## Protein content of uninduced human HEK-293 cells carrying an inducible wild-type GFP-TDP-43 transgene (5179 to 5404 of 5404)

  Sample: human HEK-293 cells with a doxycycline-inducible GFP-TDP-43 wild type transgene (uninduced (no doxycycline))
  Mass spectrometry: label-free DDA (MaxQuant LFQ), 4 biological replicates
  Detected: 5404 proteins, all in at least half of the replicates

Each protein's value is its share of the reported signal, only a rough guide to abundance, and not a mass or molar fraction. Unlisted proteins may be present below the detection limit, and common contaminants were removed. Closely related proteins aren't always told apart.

5179. VPS50 [Q96JG6]; 2.7 ppm
5180. SLC1A3 [P43003]; 2.7 ppm
5181. DDX59 [Q5T1V6]; 2.7 ppm
5182. NFIC [P08651]; 2.7 ppm
5183. BLOC1S3 [Q6QNY0]; 2.7 ppm
5184. FUNDC2 [Q9BWH2]; 2.7 ppm
5185. MTO1 [Q9Y2Z2]; 2.7 ppm
5186. RRN3 [Q9NYV6]; 2.6 ppm
5187. DIS3L2 [Q8IYB7]; 2.6 ppm
5188. VPS11 [Q9H270]; 2.6 ppm
5189. NABP2 [Q9BQ15]; 2.6 ppm
5190. FOXRED2 [Q8IWF2]; 2.6 ppm
5191. EI24 [O14681]; 2.6 ppm
5192. RNF10 [Q8N5U6]; 2.6 ppm
5193. EYA4 [O95677]; 2.6 ppm
5194. FNTB [P49356]; 2.6 ppm
5195. KRAS [P01116]; 2.6 ppm
5196. CDK13 [Q14004]; 2.6 ppm
5197. TRAPPC11 [Q7Z392]; 2.6 ppm
5198. TPD52L1 [Q16890]; 2.6 ppm
5199. INTS10 [Q9NVR2]; 2.6 ppm
5200. NKIRAS1 [Q9NYS0]; 2.6 ppm
5201. NEPRO [Q6NW34]; 2.6 ppm
5202. MIDEAS [Q6PJG2]; 2.5 ppm
5203. SDK2 [Q58EX2]; 2.5 ppm
5204. FANCA [O15360]; 2.5 ppm
5205. MTM1 [Q13496]; 2.5 ppm
5206. ESCO2 [Q56NI9]; 2.5 ppm
5207. MAGI1 [Q96QZ7]; 2.5 ppm
5208. SUFU [Q9UMX1]; 2.5 ppm
5209. IFRD2 [Q12894]; 2.5 ppm
5210. KYAT1 [Q16773]; 2.4 ppm
5211. LETMD1 [Q6P1Q0]; 2.4 ppm
5212. SLC7A6OS [Q96CW6]; 2.4 ppm
5213. ING5 [Q8WYH8]; 2.4 ppm
5214. MIS18BP1 [Q6P0N0]; 2.4 ppm
5215. RMI2 [Q96E14]; 2.4 ppm
5216. BCORL1 [Q5H9F3]; 2.4 ppm
5217. CXorf38 [Q8TB03]; 2.4 ppm
5218. TENT4B [Q8NDF8]; 2.4 ppm
5219. ATL3 [Q6DD88]; 2.4 ppm
5220. TBC1D17 [Q9HA65]; 2.4 ppm
5221. MAPK8 [P45983]; 2.4 ppm
5222. PLEKHM2 [Q8IWE5]; 2.4 ppm
5223. PUS3 [Q9BZE2]; 2.4 ppm
5224. FCGRT [P55899]; 2.4 ppm
5225. LYSMD2 [Q8IV50]; 2.4 ppm
5226. FBXL15 [Q9H469]; 2.4 ppm
5227. CCDC8 [Q9H0W5]; 2.3 ppm
5228. PATJ [Q8NI35]; 2.3 ppm
5229. IL18 [Q14116]; 2.3 ppm
5230. TESC [Q96BS2]; 2.3 ppm
5231. PTPRS [Q13332]; 2.3 ppm
5232. DHX35 [Q9H5Z1]; 2.3 ppm
5233. RAB2B [Q8WUD1]; 2.3 ppm
5234. JCAD [Q9P266]; 2.3 ppm
5235. RAB4B [P61018]; 2.3 ppm
5236. BRAF [P15056]; 2.3 ppm
5237. DCAF5 [Q96JK2]; 2.3 ppm
5238. PARS2 [Q7L3T8]; 2.3 ppm
5239. FOXM1 [Q08050]; 2.3 ppm
5240. LRIF1 [Q5T3J3]; 2.3 ppm
5241. GPX8 [Q8TED1]; 2.3 ppm
5242. CRACD [Q6ZU35]; 2.3 ppm
5243. ALKBH2 [Q6NS38]; 2.3 ppm
5244. DENND6A [Q8IWF6]; 2.2 ppm
5245. GPAT4 [Q86UL3]; 2.2 ppm
5246. EPB41L5 [Q9HCM4]; 2.2 ppm
5247. TMEM70 [Q9BUB7]; 2.2 ppm
5248. TCEAL3/TCEAL6/TCEAL5 [Q969E4]; 2.2 ppm
5249. SENP6 [Q9GZR1]; 2.2 ppm
5250. UEVLD [Q8IX04]; 2.2 ppm
5251. PBXIP1 [Q96AQ6]; 2.2 ppm
5252. MNX1 [P50219]; 2.2 ppm
5253. SLC35F6 [Q8N357]; 2.2 ppm
5254. DOCK11 [Q5JSL3]; 2.2 ppm
5255. FAM171A1 [Q5VUB5]; 2.1 ppm
5256. SAC3D1 [A6NKF1]; 2.1 ppm
5257. HDAC7 [Q8WUI4]; 2.1 ppm
5258. GPN3 [Q9UHW5]; 2.1 ppm
5259. TM9SF1 [O15321]; 2.1 ppm
5260. ZNF48 [Q96MX3]; 2.1 ppm
5261. ACSS2 [Q9NR19]; 2.1 ppm
5262. ARHGAP19 [Q14CB8]; 2.1 ppm
5263. ETNK1 [Q9HBU6]; 2 ppm
5264. PIAS1 [O75925]; 2 ppm
5265. HPS3 [Q969F9]; 2 ppm
5266. TSR3 [Q9UJK0]; 2 ppm
5267. EFR3A [Q14156]; 2 ppm
5268. BACH1 [O14867]; 2 ppm
5269. HIC2 [Q96JB3]; 2 ppm
5270. STK38L [Q9Y2H1]; 2 ppm
5271. ZBTB7A [O95365]; 2 ppm
5272. MIEF1 [Q9NQG6]; 2 ppm
5273. MBD1 [Q9UIS9]; 2 ppm
5274. PITX2/PITX3 [Q99697]; 2 ppm
5275. XPA [P23025]; 2 ppm
5276. VTI1A [Q96AJ9]; 2 ppm
5277. ARL13B [Q3SXY8]; 2 ppm
5278. FSIP2 [Q5CZC0]; 2 ppm
5279. MTCH1 [Q9NZJ7]; 2 ppm
5280. ARMCX2 [Q7L311]; 1.9 ppm
5281. SIK3 [Q9Y2K2]; 1.9 ppm
5282. LYRM4 [Q9HD34]; 1.9 ppm
5283. YIPF3 [Q9GZM5]; 1.9 ppm
5284. ZNF729 [A6NN14]; 1.9 ppm
5285. DLGAP4 [Q9Y2H0]; 1.9 ppm
5286. NEO1 [Q92859]; 1.9 ppm
5287. RSBN1 [Q5VWQ0]; 1.9 ppm
5288. PDK2 [Q15119]; 1.9 ppm
5289. CD44 [P16070]; 1.9 ppm
5290. NFX1 [Q12986]; 1.8 ppm
5291. TFE3 [P19532]; 1.8 ppm
5292. MYO19 [Q96H55]; 1.8 ppm
5293. FADS1 [O60427]; 1.8 ppm
5294. ZBTB40 [Q9NUA8]; 1.8 ppm
5295. SNX19 [Q92543]; 1.8 ppm
5296. WDR73 [Q6P4I2]; 1.7 ppm
5297. MTMR9 [Q96QG7]; 1.7 ppm
5298. TRIO [O75962]; 1.7 ppm
5299. ELOVL7 [A1L3X0]; 1.7 ppm
5300. SLC35E1 [Q96K37]; 1.7 ppm
5301. RAD54B [Q9Y620]; 1.7 ppm
5302. PEX11B [O96011]; 1.7 ppm
5303. UQCC6 [Q69YU5]; 1.7 ppm
5304. FOXP2 [O15409]; 1.7 ppm
5305. WDR81 [Q562E7]; 1.7 ppm
5306. TAF1C [Q15572]; 1.7 ppm
5307. DPY19L3 [Q6ZPD9]; 1.7 ppm
5308. SCNM1 [Q9BWG6]; 1.7 ppm
5309. JUND [P17535]; 1.7 ppm
5310. CAMK4 [Q16566]; 1.7 ppm
5311. NARF [Q9UHQ1]; 1.6 ppm
5312. ZNF829/ZNF383 [Q3KNS6]; 1.6 ppm
5313. CEP112 [Q8N8E3]; 1.6 ppm
5314. TMEM102 [Q8N9M5]; 1.6 ppm
5315. ABT1 [Q9ULW3]; 1.6 ppm
5316. DTD2 [Q96FN9]; 1.6 ppm
5317. SDC2 [P34741]; 1.6 ppm
5318. MAGI3 [Q5TCQ9]; 1.6 ppm
5319. PLA2G4A [P47712]; 1.6 ppm
5320. LZTS2 [Q9BRK4]; 1.6 ppm
5321. HOXA5 [P20719]; 1.6 ppm
5322. TMEM131 [Q92545]; 1.6 ppm
5323. KAT8 [Q9H7Z6]; 1.6 ppm
5324. CNPY4 [Q8N129]; 1.6 ppm
5325. CINP [Q9BW66]; 1.6 ppm
5326. RGPD5/RGPD8 [Q99666]; 1.6 ppm
5327. HMGN3 [Q15651]; 1.6 ppm
5328. SVBP [Q8N300]; 1.6 ppm
5329. NHSL1 [Q5SYE7]; 1.6 ppm
5330. FURIN [P09958]; 1.5 ppm
5331. MRM1 [Q6IN84]; 1.5 ppm
5332. ARFGEF3 [Q5TH69]; 1.5 ppm
5333. BCL9 [O00512]; 1.5 ppm
5334. SNX11 [Q9Y5W9]; 1.5 ppm
5335. GTF2H5 [Q6ZYL4]; 1.5 ppm
5336. YIPF6 [Q96EC8]; 1.4 ppm
5337. BOLA1 [Q9Y3E2]; 1.4 ppm
5338. MED9 [Q9NWA0]; 1.4 ppm
5339. FAM193A [P78312]; 1.4 ppm
5340. PAN3 [Q58A45]; 1.4 ppm
5341. CCDC157 [Q569K6]; 1.4 ppm
5342. MTMR3 [Q13615]; 1.4 ppm
5343. NCEH1 [Q6PIU2]; 1.4 ppm
5344. FBXO38 [Q6PIJ6]; 1.4 ppm
5345. BLOC1S4 [Q9NUP1]; 1.4 ppm
5346. CCNH [P51946]; 1.4 ppm
5347. CTNNAL1 [Q9UBT7]; 1.4 ppm
5348. DEPDC1B [Q8WUY9]; 1.4 ppm
5349. LRCH4 [O75427]; 1.4 ppm
5350. ATG4C [Q96DT6]; 1.4 ppm
5351. RAB27A [P51159]; 1.3 ppm
5352. MSL3 [Q8N5Y2]; 1.3 ppm
5353. UHRF2 [Q96PU4]; 1.3 ppm
5354. SETD1B [Q9UPS6]; 1.3 ppm
5355. ALKBH4 [Q9NXW9]; 1.3 ppm
5356. PSRC1 [Q6PGN9]; 1.3 ppm
5357. ZNF639 [Q9UID6]; 1.3 ppm
5358. SP2 [Q02086]; 1.3 ppm
5359. MTMR14 [Q8NCE2]; 1.3 ppm
5360. LCOR [Q96JN0]; 1.3 ppm
5361. LPGAT1 [Q92604]; 1.3 ppm
5362. EBAG9 [O00559]; 1.3 ppm
5363. ITGA8 [P53708]; 1.3 ppm
5364. RALGAPA2 [Q2PPJ7]; 1.2 ppm
5365. CFAP97 [Q9P2B7]; 1.2 ppm
5366. CXXC1 [Q9P0U4]; 1.2 ppm
5367. HABP4 [Q5JVS0]; 1.2 ppm
5368. VEZF1 [Q14119]; 1.2 ppm
5369. TRIM2 [Q9C040]; 1.2 ppm
5370. PWWP2A [Q96N64]; 1.2 ppm
5371. RAB39B [Q96DA2]; 1.2 ppm
5372. PTPN14 [Q15678]; 1.2 ppm
5373. BSDC1 [Q9NW68]; 1.2 ppm
5374. TCF12 [Q99081]; 1.2 ppm
5375. CLMN [Q96JQ2]; 1.1 ppm
5376. NPAT [Q14207]; 1.1 ppm
5377. THUMPD2 [Q9BTF0]; 1.1 ppm
5378. GAB1 [Q13480]; 1.1 ppm
5379. PGS1 [Q32NB8]; 1.1 ppm
5380. PTDSS1 [P48651]; 1.1 ppm
5381. BICD1 [Q96G01]; 1.1 ppm
5382. DCAF10 [Q5QP82]; 1.1 ppm
5383. IFT70A [Q86WT1]; 1.1 ppm
5384. MAP3K21 [Q5TCX8]; 1 ppm
5385. ZEB2 [O60315]; 1 ppm
5386. DOCK6 [Q96HP0]; 1 ppm
5387. FBXL20 [Q96IG2]; 1 ppm
5388. PIKFYVE [Q9Y2I7]; 1 ppm
5389. ZNF655 [Q8N720]; 1 ppm
5390. TRAPPC13 [A5PLN9]; 1 ppm
5391. SH3D19 [Q5HYK7]; 0.95 ppm
5392. ZDHHC17 [Q8IUH5]; 0.95 ppm
5393. TTC39A [Q5SRH9]; 0.92 ppm
5394. RIPOR1 [Q6ZS17]; 0.92 ppm
5395. CCDC77 [Q9BR77]; 0.9 ppm
5396. PROSER1 [Q86XN7]; 0.9 ppm
5397. ALDH1L2 [Q3SY69]; 0.89 ppm
5398. SUOX [P51687]; 0.87 ppm
5399. ZNF608 [Q9ULD9]; 0.85 ppm
5400. ZNF302 [Q9NR11]; 0.79 ppm
5401. CIR1 [Q86X95]; 0.73 ppm
5402. ARB2A [Q8WUF8]; 0.6 ppm
5403. RBM23 [Q86U06]; 0.53 ppm
5404. ZNF516 [Q92618]; 0.53 ppm